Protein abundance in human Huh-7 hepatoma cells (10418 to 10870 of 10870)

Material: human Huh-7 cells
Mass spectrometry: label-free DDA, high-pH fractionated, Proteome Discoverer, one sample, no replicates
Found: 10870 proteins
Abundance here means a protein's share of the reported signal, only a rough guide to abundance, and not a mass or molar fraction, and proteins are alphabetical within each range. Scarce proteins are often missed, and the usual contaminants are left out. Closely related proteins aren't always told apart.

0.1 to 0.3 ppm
ACBD4 (Acyl-CoA-binding domain-containing protein 4); ACSL6 (Long-chain-fatty-acid--CoA ligase 6); ADGRB1 (Adhesion G protein-coupled receptor B1); AHI1 (Jouberin); ANAPC13 (Anaphase-promoting complex subunit 13); ANKRD30B (Ankyrin repeat domain-containing protein 30B); ANKRD34A (Ankyrin repeat domain-containing protein 34A); APCDD1 (Protein APCDD1); APOBEC3F (DNA dC->dU-editing enzyme APOBEC-3F); APOL1 (Apolipoprotein L1); ARL10 (ADP-ribosylation factor-like protein 10); ASPHD2 (Aspartate beta-hydroxylase domain-containing protein 2); ATP1B2 (Sodium/potassium-transporting ATPase subunit beta-2); BMAL2 (Basic helix-loop-helix ARNT-like protein 2); BRWD3 (Bromodomain and WD repeat-containing protein 3); C1QL1 (C1q-related factor); CA9 (Carbonic anhydrase 9); CDC42EP5 (Cdc42 effector protein 5); CHST10 (Carbohydrate sulfotransferase 10).
CREB3L4 (Cyclic AMP-responsive element-binding protein 3-like protein 4); CYP4Z1 (Cytochrome P450 4Z1); DNAJC4 (DnaJ homolog subfamily C member 4); E2F2 (Transcription factor E2F2); EFCAB2 (Dynein regulatory complex protein 8); ENDOV (Endonuclease V); EXO5 (Exonuclease V); FRMD4B (FERM domain-containing protein 4B); GAS8 (Dynein regulatory complex subunit 4); GNA14 (Guanine nucleotide-binding protein subunit alpha-14); GOLGA7B (Golgin subfamily A member 7B); GPR137B (Integral membrane protein GPR137B); HELQ (Helicase POLQ-like); HILPDA (Hypoxia-inducible lipid droplet-associated protein); HOXD11 (Homeobox protein Hox-D11); HS6ST3 (Heparan-sulfate 6-O-sulfotransferase 3); ITGA10 (Integrin alpha-10); KCNB2 (Potassium voltage-gated channel subfamily B member 2); KCNQ1 (Potassium voltage-gated channel subfamily KQT member 1).
KIF26B (Kinesin-like protein KIF26B); KLRG2 (Killer cell lectin-like receptor subfamily G member 2); LEPROTL1 (Leptin receptor overlapping transcript-like 1); LFNG (Beta-1,3-N-acetylglucosaminyltransferase lunatic fringe); LGR5 (Leucine-rich repeat-containing G-protein coupled receptor 5); LHX4 (LIM/homeobox protein Lhx4); LOC100271840 (Uncharacterized protein DKFZp434B061); LYPD3 (Ly6/PLAUR domain-containing protein 3); MAGEF1 (Melanoma-associated antigen F1); MATN2 (Matrilin-2); MFAP2 (Microfibrillar-associated protein 2); MLIP (Muscular LMNA-interacting protein); MOB3B (MOB kinase activator 3B); MTERF2 (Transcription termination factor 2, mitochondrial); NDUFC1 (NADH dehydrogenase [ubiquinone] 1 subunit C1, mitochondrial); PAPLN (Papilin); PMAIP1 (Phorbol-12-myristate-13-acetate-induced protein 1); PPP1R3F (Protein phosphatase 1 regulatory subunit 3F); PPP4R3C (Protein PPP4R3C).
RAB36 (Ras-related protein Rab-36); RARA (Retinoic acid receptor alpha); RFESD (Rieske domain-containing protein); SAMD9L (Sterile alpha motif domain-containing protein 9-like); SCML1 (Sex comb on midleg-like protein 1); SDHAF4 (Succinate dehydrogenase assembly factor 4, mitochondrial); SERTAD4 (SERTA domain-containing protein 4); SFI1 (Protein SFI1 homolog); SPEG (Striated muscle preferentially expressed protein kinase); SPON2 (Spondin-2); SPSB3 (SPRY domain-containing SOCS box protein 3); SSBP2 (Single-stranded DNA-binding protein 2); STRADB (STE20-related kinase adapter protein beta); SVEP1 (Sushi, von Willebrand factor type A, EGF and pentraxin domain-containing protein 1); TMEM44 (Transmembrane protein 44); TPGS2 (Tubulin polyglutamylase complex subunit 2); TRIB1 (Tribbles homolog 1); TRIM58 (E3 ubiquitin-protein ligase TRIM58); UNC5A (Netrin receptor UNC5A).
WT1 (Wilms tumor protein); XYLT1 (Xylosyltransferase 1); ZC3H12C (Probable ribonuclease ZC3H12C); ZIC2 (Zinc finger protein ZIC 2); ZNF200 (Zinc finger protein 200); ZNF224 (Zinc finger protein 224); ZNF34 (Zinc finger protein 34); ZNF550 (Zinc finger protein 550); ZNF568 (Zinc finger protein 568); ZNF586 (Zinc finger protein 586); ZNF678 (Zinc finger protein 678); ZNF813 (Zinc finger protein 813); ZSCAN20 (Zinc finger and SCAN domain-containing protein 20).

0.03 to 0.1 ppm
AASDH (Beta-alanine-activating enzyme); ABHD13 (Protein ABHD13); ACTL8 (Actin-like protein 8); ADAM12 (Disintegrin and metalloproteinase domain-containing protein 12); ADCK1 (AarF domain-containing protein kinase 1); AMER1 (APC membrane recruitment protein 1); ANAPC16 (Anaphase-promoting complex subunit 16); ANKRA2 (Ankyrin repeat family A protein 2); ANKRD63 (Ankyrin repeat domain-containing protein 63); APLP1 (Amyloid beta precursor like protein 1); APOL6 (Apolipoprotein L6); APOLD1 (Apolipoprotein L domain-containing protein 1); ARMCX4 (Armadillo repeat-containing X-linked protein 4); ASPHD1 (Aspartate beta-hydroxylase domain-containing protein 1); B4GALT2 (Beta-1,4-galactosyltransferase 2); BCL11B (B-cell lymphoma/leukemia 11B); BCL2A1 (Bcl-2-related protein A1); BRSK1 (Serine/threonine-protein kinase BRSK1); C18orf32 (UPF0729 protein C18orf32); C19orf44 (Uncharacterized protein C19orf44).
C8orf58 (Uncharacterized protein C8orf58); CACNB4 (Voltage-dependent L-type calcium channel subunit beta-4); CALHM5 (Calcium homeostasis modulator protein 5); CAMKV (CaM kinase-like vesicle-associated protein); CBX7 (Chromobox protein homolog 7); CCDC112 (Coiled-coil domain-containing protein 112); CCDC15 (Coiled-coil domain-containing protein 15); CCDC168 (Leucine-rich repeat transmembrane protein CCDC168); CCNG1 (Cyclin-G1); CD180 (CD180 antigen); CD22 (B-cell receptor CD22); CD274 (Programmed cell death 1 ligand 1); CD40 (Tumor necrosis factor receptor superfamily member 5); CEBPG (CCAAT/enhancer-binding protein gamma); CELSR3 (Cadherin EGF LAG seven-pass G-type receptor 3); CEP15 (Centrosomal protein 15); CEP85L (Centrosomal protein of 85 kDa-like); CFLAR (CASP8 and FADD-like apoptosis regulator); CHRNA5 (Neuronal acetylcholine receptor subunit alpha-5); CHST6 (Carbohydrate sulfotransferase 6).
CMC4 (Cx9C motif-containing protein 4); COQ2 (4-hydroxybenzoate polyprenyltransferase, mitochondrial); CRISP3 (Cysteine-rich secretory protein 3); CSKMT (Citrate synthase-lysine N-methyltransferase CSKMT, mitochondrial); CTAG2 (Cancer/testis antigen 2); CYSRT1 (Cysteine-rich tail protein 1); DACT1 (Dapper homolog 1); DDX3Y (ATP-dependent RNA helicase DDX3Y); DET1 (DET1 homolog); DLX3 (Homeobox protein DLX-3); DNAJC28 (DnaJ homolog subfamily C member 28); DYRK3 (Dual specificity tyrosine-phosphorylation-regulated kinase 3); EFHC1 (EF-hand domain-containing protein 1); EIF4EBP3 (Eukaryotic translation initiation factor 4E-binding protein 3); ELK3 (ETS domain-containing protein Elk-3); EMILIN3 (EMILIN-3); ERBB4 (Receptor tyrosine-protein kinase erbB-4); ERCC6L2 (DNA excision repair protein ERCC-6-like 2); ESYT3 (Extended synaptotagmin-3); ETV5 (ETS translocation variant 5).
EZH1 (Histone-lysine N-methyltransferase EZH1); FAM174B (Membrane protein FAM174B); FAXC (Failed axon connections homolog); FHOD3 (FH1/FH2 domain-containing protein 3); FJX1 (Four-jointed box protein 1); FLI1 (Friend leukemia integration 1 transcription factor); FMO4 (Dimethylaniline monooxygenase [N-oxide-forming] 4); FOXO4 (Forkhead box protein O4); GAL3ST2 (Galactose-3-O-sulfotransferase 2); GBA3 (Cytosolic beta-glucosidase); GCNT1 (Beta-1,3-galactosyl-O-glycosyl-glycoprotein beta-1,6-N-acetylglucosaminyltransferase); GK5 (Glycerol kinase 5); GLS2 (Glutaminase liver isoform, mitochondrial); GNG11 (Guanine nucleotide-binding protein G(I)/G(S)/G(O) subunit gamma-11); GPR155 (Lysosomal cholesterol signaling protein); GPR157 (G-protein coupled receptor 157); GPR176 (G-protein coupled receptor 176); GRIA1 (Glutamate receptor 1); H1-4 (Histone H1.4); HAGHL (Hydroxyacylglutathione hydrolase-like protein).
HAPLN3 (Hyaluronan and proteoglycan link protein 3); HAPSTR1 (HUWE1-associated protein modifying stress responses 1); HARBI1 (Putative nuclease HARBI1); HERC6 (Probable E3 ubiquitin-protein ligase HERC6); HLA-DMA (HLA class II histocompatibility antigen, DM alpha chain); HOXC8 (Homeobox protein Hox-C8); HOXD13 (Homeobox protein Hox-D13); HOXD4 (Homeobox protein Hox-D4); HS3ST1 (Heparan sulfate glucosamine 3-O-sulfotransferase 1); HSD3B1 (3 beta-hydroxysteroid dehydrogenase/Delta 5-->4-isomerase type 1); HSP90AB3P (Putative heat shock protein HSP 90-beta-3); HUNK (Hormonally up-regulated neu tumor-associated kinase); IER5L (Immediate early response gene 5-like protein); IFT43 (Intraflagellar transport protein 43 homolog); IL1B (Interleukin-1 beta); IL22RA1 (Interleukin-22 receptor subunit alpha-1); IRAK3 (Interleukin-1 receptor-associated kinase 3); IRX5 (Iroquois-class homeodomain protein IRX-5); JAM2 (Junctional adhesion molecule B); KCTD6 (BTB/POZ domain-containing protein KCTD6).
KLHDC8B (Kelch domain-containing protein 8B); KLHL29 (Kelch-like protein 29); KLK1 (Kallikrein-1); KLK8 (Kallikrein-8); KMT5C (Histone-lysine N-methyltransferase KMT5C); LDB3 (LIM domain-binding protein 3); LIF (Leukemia inhibitory factor); LMOD1 (Leiomodin-1); LPAR2 (Lysophosphatidic acid receptor 2); LRFN3 (Leucine-rich repeat and fibronectin type-III domain-containing protein 3); LRRCC1 (Leucine-rich repeat and coiled-coil domain-containing protein 1); MAGEC1 (Melanoma-associated antigen C1); MAMLD1 (Mastermind-like domain-containing protein 1); MAP10 (Microtubule-associated protein 10); MAP9 (Microtubule-associated protein 9); MEGF10 (Multiple epidermal growth factor-like domains protein 10); METRN (Meteorin); MICU3 (Calcium uptake protein 3, mitochondrial); MKRN3 (E3 ubiquitin-protein ligase makorin-3); MPP3 (MAGUK p55 subfamily member 3).
MTMR8 (Phosphatidylinositol-3,5-bisphosphate 3-phosphatase MTMR8); MYB (Transcriptional activator Myb); MYT1 (Myelin transcription factor 1); MZF1 (Myeloid zinc finger 1); NAIF1 (Nuclear apoptosis-inducing factor 1); NLGN1 (Neuroligin-1); NOXA1 (NADPH oxidase activator 1); NPAS2 (Neuronal PAS domain-containing protein 2); NR1D1 (Nuclear receptor subfamily 1 group D member 1); NR1D2 (Nuclear receptor subfamily 1 group D member 2); NR3C2 (Mineralocorticoid receptor); NR4A1 (Nuclear receptor subfamily 4immunitygroup A member 1); OTUD1 (OTU domain-containing protein 1); PABPC1L (Polyadenylate-binding protein 1-like); PAIP2B (Polyadenylate-binding protein-interacting protein 2B); PAMR1 (Inactive serine protease PAMR1); PAQR7 (Membrane progestin receptor alpha); PBX3 (Pre-B-cell leukemia transcription factor 3); PCDH9 (Protocadherin-9); PEX11G (Peroxisomal membrane protein 11C).
PEX2 (Peroxisome biogenesis factor 2); PHKG1 (Phosphorylase b kinase gamma catalytic chain, skeletal muscle/heart isoform); PI15 (Peptidase inhibitor 15); PIDD1 (p53-induced death domain-containing protein 1); PITPNM3 (Membrane-associated phosphatidylinositol transfer protein 3); PLA2G2A (Phospholipase A2, membrane associated); PLK2 (Serine/threonine-protein kinase PLK2); PLVAP (Plasmalemma vesicle-associated protein); POC1B (POC1 centriolar protein homolog B); POLR3K (DNA-directed RNA polymerase III subunit RPC10); PPARD (Peroxisome proliferator-activated receptor delta); PPARG (Peroxisome proliferator-activated receptor gamma); PRDM4 (PR domain zinc finger protein 4); PRDM8 (PR domain zinc finger protein 8); PRPH (Peripherin); PTX3 (Pentraxin-related protein PTX3); RALGDS (Ral guanine nucleotide dissociation stimulator); RAPGEF4 (Rap guanine nucleotide exchange factor 4); RAPGEFL1 (Rap guanine nucleotide exchange factor-like 1); RASD1 (Dexamethasone-induced Ras-related protein 1).
RASGRP1 (RAS guanyl-releasing protein 1); RBMS3 (RNA-binding motif, single-stranded-interacting protein 3); RBPMS2 (RNA-binding protein with multiple splicing 2); RIMKLA (N-acetylaspartylglutamate synthase A); RNASE1 (Ribonuclease pancreatic); RNF144B (E3 ubiquitin-protein ligase RNF144B); RSRP1 (Arginine/serine-rich protein 1); RTL10 (Protein Bop); RUBCNL (Protein associated with UVRAG as autophagy enhancer); SALL4 (Sal-like protein 4); SAMTOR (S-adenosylmethionine sensor upstream of mTORC1); SCARF2 (Scavenger receptor class F member 2); SDK2 (Protein sidekick-2); SEC14L4 (SEC14-like protein 4); SEMA4F (Semaphorin-4F); SERPINA3 (Alpha-1-antichymotrypsin); SETD4 (SET domain-containing protein 4); SIM2 (Single-minded homolog 2); SLC12A8 (Solute carrier family 12 member 8); SLC16A7 (Monocarboxylate transporter 2).
SLC25A26 (Mitochondrial S-adenosylmethionine carrier protein); SLC52A3 (Solute carrier family 52, riboflavin transporter, member 3); SLC66A2 (Solute carrier family 66 member 2); SLC6A20 (Sodium- and chloride-dependent transporter XTRP3); SLCO3A1 (Solute carrier organic anion transporter family member 3A1); SLITRK1 (SLIT and NTRK-like protein 1); SLITRK5 (SLIT and NTRK-like protein 5); SLX1A (Structure-specific endonuclease subunit SLX1); SNAI2 (Zinc finger protein SNAI2); SNAP91 (Clathrin coat assembly protein AP180); SNCB (Beta-synuclein); SOX11 (Transcription factor SOX-11); SOX18 (Transcription factor SOX-18); SPATA33 (Spermatogenesis-associated protein 33); SPNS2 (Sphingosine-1-phosphate transporter SPNS2); SPSB1 (SPRY domain-containing SOCS box protein 1); ST6GALNAC3 (Alpha-N-acetylgalactosaminide alpha-2,6-sialyltransferase 3); ST8SIA1 (Alpha-N-acetylneuraminide alpha-2,8-sialyltransferase); STOX1 (Storkhead-box protein 1); SYP (Synaptophysin).
TBRG1 (Transforming growth factor beta regulator 1); TCF19 (Transcription factor 19); TCF7 (Transcription factor 7); TCTN2 (Tectonic-2); TEN1 (CST complex subunit TEN1); TFAP2E (Transcription factor AP-2-epsilon); TFEB (Transcription factor EB); TGFA (Protransforming growth factor alpha); THAP10 (THAP domain-containing protein 10); THBS3 (Thrombospondin-3); THSD1 (Thrombospondin type-1 domain-containing protein 1); TMEM117 (Transmembrane protein 117); TMEM163 (Transmembrane protein 163); TMEM17 (Transmembrane protein 17); TMEM208 (Transmembrane protein 208); TMPRSS13 (Transmembrane protease serine 13); TNFRSF10D (Tumor necrosis factor receptor superfamily member 10D); TNFRSF11A (Tumor necrosis factor receptor superfamily member 11A); TNFRSF18 (Tumor necrosis factor receptor superfamily member 18); TNFSF10 (Tumor necrosis factor ligand superfamily member 10).
TNXA (Putative tenascin-XA); TOX (Thymocyte selection-associated high mobility group box protein TOX); TPPP3 (Tubulin polymerization-promoting protein family member 3); TRIM15 (E3 ubiquitin-protein ligase TRIM15); TRIM23 (E3 ubiquitin-protein ligase TRIM23); TRO (Trophinin); TSPAN33 (Tetraspanin-33); TSPAN5 (Tetraspanin-5); TSPOAP1 (Peripheral-type benzodiazepine receptor-associated protein 1); TTPA (Alpha-tocopherol transfer protein); UTP14C (U3 small nucleolar RNA-associated protein 14 homolog C); VAT1L (Synaptic vesicle membrane protein VAT-1 homolog-like); VIPR1 (Vasoactive intestinal polypeptide receptor 1); VSTM2L (V-set and transmembrane domain-containing protein 2-like protein); VWA2 (von Willebrand factor A domain-containing protein 2); WNT10A (Protein Wnt-10a); YIPF2 (Protein YIPF2); ZBTB16 (Zinc finger and BTB domain-containing protein 16); ZBTB45 (Zinc finger and BTB domain-containing protein 45); ZBTB49 (Zinc finger and BTB domain-containing protein 49).
ZFAT (Zinc finger protein ZFAT); ZFP3 (Zinc finger protein 3 homolog); ZFP41 (Zinc finger protein 41 homolog); ZKSCAN3 (Zinc finger protein with KRAB and SCAN domains 3); ZNF135 (Zinc finger protein 135); ZNF2 (Zinc finger protein 2); ZNF225 (Zinc finger protein 225); ZNF23 (Zinc finger protein 23); ZNF236 (Zinc finger protein 236); ZNF345 (Zinc finger protein 345); ZNF354C (Zinc finger protein 354C); ZNF37A (Zinc finger protein 37A); ZNF469 (Zinc finger protein 469); ZNF529 (Zinc finger protein 529); ZNF549 (Zinc finger protein 549); ZNF558 (Zinc finger protein 558); ZNF569 (Zinc finger protein 569); ZNF573 (Zinc finger protein 573); ZNF589 (Zinc finger protein 589); ZNF605 (Zinc finger protein 605).
ZNF614 (Zinc finger protein 614); ZNF615 (Zinc finger protein 615); ZNF653 (Zinc finger protein 653); ZNF709 (Zinc finger protein 709); ZNF75A (Zinc finger protein 75A); ZNF774 (Zinc finger protein 774); ZNF775 (Zinc finger protein 775); ZNF81 (Zinc finger protein 81); ZNF814 (Zinc finger protein 814); ZNF816 (Zinc finger protein 816); ZNF835 (Zinc finger protein 835); ZNF84 (Zinc finger protein 84); ZNF875 (Zinc finger protein 875); ZSCAN30 (Zinc finger and SCAN domain-containing protein 30); ZSWIM1 (Zinc finger SWIM domain-containing protein 1); ZSWIM5 (Zinc finger SWIM domain-containing protein 5).

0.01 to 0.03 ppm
ADAMTSL4 (ADAMTS-like protein 4); ADCK2 (Uncharacterized aarF domain-containing protein kinase 2); ANKEF1 (Ankyrin repeat and EF-hand domain-containing protein 1); AVIL (Advillin); AVPI1 (Arginine vasopressin-induced protein 1); BIRC3 (Baculoviral IAP repeat-containing protein 3); BMP3 (Bone morphogenetic protein 3); BTN3A3 (Butyrophilin subfamily 3 member A3); CACNB2 (Voltage-dependent L-type calcium channel subunit beta-2).
CCDC125 (Coiled-coil domain-containing protein 125); CCDC34 (Coiled-coil domain-containing protein 34); CCDC66 (Coiled-coil domain-containing protein 66); CCNE1 (G1/S-specific cyclin-E1); CNTFR (Ciliary neurotrophic factor receptor subunit alpha); DBP (D site-binding protein); DDX25 (ATP-dependent RNA helicase DDX25); DNAJC24 (DnaJ homolog subfamily C member 24); ECEL1 (Endothelin-converting enzyme-like 1).
FBXO16 (F-box only protein 16); FXYD6 (FXYD domain-containing ion transport regulator 6); GLIS3 (Zinc finger protein GLIS3); GRAMD1B (Protein Aster-B); GTDC1 (tRNA-queuosine alpha-mannosyltransferase); HECW1 (E3 ubiquitin-protein ligase HECW1); HOXC6 (Homeobox protein Hox-C6); IER2 (Immediate early response gene 2 protein); LINC03040 (Uncharacterized protein LINC03040).
LIPH (Lipase member H); LYSET (Lysosomal enzyme trafficking factor); MKX (Homeobox protein Mohawk); MOB3C (MOB kinase activator 3C); MSH5 (MutS protein homolog 5); NFE2L3 (Nuclear factor erythroid 2-related factor 3); NKX6-1 (Homeobox protein Nkx-6.1); NOVA1 (RNA-binding protein Nova-1); NXPH4 (Neurexophilin-4).
PARPBP (PCNA-interacting partner); PPP1R26 (Protein phosphatase 1 regulatory subunit 26); RAB26 (Ras-related protein Rab-26); RGS14 (Regulator of G-protein signaling 14); RGS20 (Regulator of G-protein signaling 20); RNF157 (E3 ubiquitin ligase RNF157); RNLS (Renalase); RPUSD1 (RNA pseudouridylate synthase domain-containing protein 1); RTN4RL2 (Reticulon-4 receptor-like 2).
SAMD13 (Sterile alpha motif domain-containing protein 13); SDR42E1 (Short-chain dehydrogenase/reductase family 42E member 1); SELENOK (Selenoprotein K); SFT2D1 (Vesicle transport protein SFT2A); SHANK3 (SH3 and multiple ankyrin repeat domains protein 3); SKAP2 (Src kinase-associated phosphoprotein 2); SLC15A2 (Solute carrier family 15 member 2); SLC25A38 (Mitochondrial glycine transporter); SPATA31E1 (Spermatogenesis-associated protein 31E1).
SPATA7 (Spermatogenesis-associated protein 7); ST8SIA4 (CMP-N-acetylneuraminate-poly-alpha-2,8-sialyltransferase); TBKBP1 (TANK-binding kinase 1-binding protein 1); TBX20 (T-box transcription factor TBX20); TDRD15 (Tudor domain-containing protein 15); TESMIN (Tesmin); THRA (Thyroid hormone receptor alpha); TMEM243 (Transmembrane protein 243); TMTC1 (Protein O-mannosyl-transferase TMTC1).
TTC23 (Tetratricopeptide repeat protein 23); ULBP1 (UL16-binding protein 1); WNT5A (Protein Wnt-5a); ZKSCAN2 (Zinc finger protein with KRAB and SCAN domains 2); ZKSCAN5 (Zinc finger protein with KRAB and SCAN domains 5); ZNF169 (Zinc finger protein 169); ZNF25 (Zinc finger protein 25); ZNF283 (Zinc finger protein 283); ZNF554 (Zinc finger protein 554).
ZNF563 (Zinc finger protein 563); ZNF570 (Zinc finger protein 570); ZNF675 (Zinc finger protein 675); ZNF713 (Zinc finger protein 713); ZNF74 (Zinc finger protein 74); ZNF85 (Zinc finger protein 85).

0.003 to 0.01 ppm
C6orf62 (Uncharacterized protein C6orf62); CCDC107 (Coiled-coil domain-containing protein 107); CCT6B (T-complex protein 1 subunit zeta-2); CDK20 (Cyclin-dependent kinase 20); GIN1 (Gypsy retrotransposon integrase-like protein 1); GMCL1 (Germ cell-less protein-like 1); SEMA3D (Semaphorin-3D); SYT14 (Synaptotagmin-14); ZNF180 (Zinc finger protein 180); ZNF572 (Zinc finger protein 572).